Os11g0595200 – Os11g0595200 protein in Oryza sativa

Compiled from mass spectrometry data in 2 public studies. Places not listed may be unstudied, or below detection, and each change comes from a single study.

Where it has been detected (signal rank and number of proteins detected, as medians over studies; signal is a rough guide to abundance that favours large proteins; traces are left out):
leaf: #700 of 7700 (2 studies, 680 to 710)
seed: #2800 of 6000 (1 study)

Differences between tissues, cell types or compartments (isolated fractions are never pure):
seed vs leaf, in Oryza sativa: 5.8× lower (n=3)